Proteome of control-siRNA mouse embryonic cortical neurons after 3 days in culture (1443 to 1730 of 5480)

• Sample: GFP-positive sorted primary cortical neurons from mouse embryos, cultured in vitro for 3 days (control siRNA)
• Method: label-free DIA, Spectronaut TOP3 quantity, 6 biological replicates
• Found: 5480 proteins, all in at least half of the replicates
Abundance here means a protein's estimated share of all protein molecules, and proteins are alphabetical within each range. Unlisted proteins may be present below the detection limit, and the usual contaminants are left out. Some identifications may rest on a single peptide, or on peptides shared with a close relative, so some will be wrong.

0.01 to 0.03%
• Aamdc
• Abcf2
• Acaa1a
• Acads
• Aco1
• Adsl
• Akt1s1
• Aldh6a1
• Ap2a2
• Apool
• Arfgap2
• Arhgef2
• Arid1a
• Atp6v1c1
• Atp6v1d
• Atrx
• Bag1
• Bcl7a
• Bola1
• Brd3
• Cdc37
• Cdc40
• Cdc73
• Cdk11b
• Celf1
• Chchd4
• Chmp5
• Ciapin1
• Ckap5
• Clns1a
• Clpb
• Cnot2
• Copg1
• Cops2
• Cops6
• Cox17
• Cryzl1
• Csnk2b
• Ctbp2
• Ctnnb1
• Cttnbp2
• Cul1
• Cul3
• Cwc15
• Dctn4
• Ddx39b
• Dhcr7
• Dhrs4
• Dis3
• Dkc1
• Dmap1
• Dnajb11
• Dnm2
• Eci2
• Efhd2
• Ehmt1
• Eif2b4
• Emc1
• Emc8
• Eny2
• Ep400
• Epdr1
• Etfdh
• Fbxl14
• Fsd1l
• Gabarapl2
• Gdap1l1
• Gfap
• Gga1
• Glg1
• Gm2a
• Golm2
• Gpm6a
• Gstm5
• Gtf3c4
• Gtpbp1
• Gxylt1
• Hbs1l
• Hdac2
• Hm13
• Hnrnpul1
• Hsdl1
• Hypk
• Kif1a
• Kif21b
• Lamtor1
• Larp7
• Lig1
• Limch1
• Lsm14a
• Lsm4
• Lzic
• Lztfl1
• Maged1
• Mbd3
• Mcm7
• Mcrip1
• Mcts1
• Morf4l2
• Mrpl24
• Mrpl41
• Mrto4
• Msh2
• Msi1
• Mvd
• Myo18a
• Nampt
• Ncln
• Ndufs6
• Ndufv1
• Nelfb
• Nenf
• Nf2
• Nifk
• Nipsnap3b
• Nln
• Nploc4
• Nudcd2
• Nudcd3
• Nup214
• Nup50
• Nup58
• Nup62
• Nup98
• Osbpl8
• Osgep
• Pam16
• Papss1
• Pbdc1
• Pbx1
• Pdcd6ip
• Pdxdc1
• Pfkm
• Phax
• Pitpnb
• Plcg1
• Plgrkt
• Plxna4
• Pnisr
• Polr2e
• Ppm1b
• Ppp3cb
• Ppp6r1
• Prdx4
• Prpsap2
• Psmg1
• Psmg2
• Pycr2
• Rab9a
• Rad18
• Ranbp2
• Rcor2
• Rheb
• Rnf114
• Rnf40
• Rnpep
• Rpl37a
• Rrm1
• Shmt1
• Slc25a22
• Smarca2
• Snap29
• Snrpg
• Spag7
• Spats2
• Srp14
• Stam2
• Sun2
• Supt5h
• Thoc3
• Timm17b
• Timm44
• Tmco1
• Tmed4
• Tmem43
• Tmf1
• Tomm5
• Trap1
• Trappc3
• Trnt1
• Ttc3
• Ttyh3
• Ubap2
• Uchl5
• Usp10
• Usp47
• Usp7
• Usp9x
• Xpo5
• Xrcc1
• Ykt6
• Zcchc8

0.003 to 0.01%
• Acaca
• Acadvl
• Ado
• Akr7a2
• Aldh3a2
• Aldh9a1
• Amer2
• Ap3d1
• Arpc5l
• Atp5f1e
• Atp6v0a1
• Atxn2
• Camsap1
• Cops7b
• Ctnnbl1
• Ctsb
• Dclk2
• Ddi2
• Diablo
• Exosc2
• Exosc4
• Fads2
• Fbl
• Fyttd1
• Gfm1
• Glrx5
• Golga2
• Gprin1
• Gstm1
• Gtf2e2
• Hacd3
• Hmg20a
• Hnrnph2
• Hspa4l
• Iars2
• Ide
• Igbp1
• Isyna1
• Lman1
• Lrrc40
• Lsm12
• Lypla1
• Mcee
• Mepce
• Mia3
• Mrps15
• Nckap1
• Ndufa5
• Ndufaf2
• Ndufs8
• Nipsnap2
• Nop58
• Nt5c2
• Nup155
• Pcca
• Pck2
• Pex19
• Phf2
• Pmm2
• Polr2d
• Ppig
• Ppp2r5a
• Ppp3r1
• Prps1
• Pts
• Rab5a
• Rdh11
• Rprd1b
• Rrs1
• Sacm1l
• Sap30bp
• Satb2
• Scaf8
• Sec63
• Sfr1
• Sgpl1
• Slc25a1
• Slirp
• Stt3a
• Sympk
• Tfrc
• Thoc1
• Tmem126a
• Tmod3
• Tmx3
• Tom1l2
• Top2a
• Tpm1
• Trappc11
• Tsc22d1
• Ube2d1
• Ube2o
• Usp29
• Vac14
• Yap1
• Zc3h14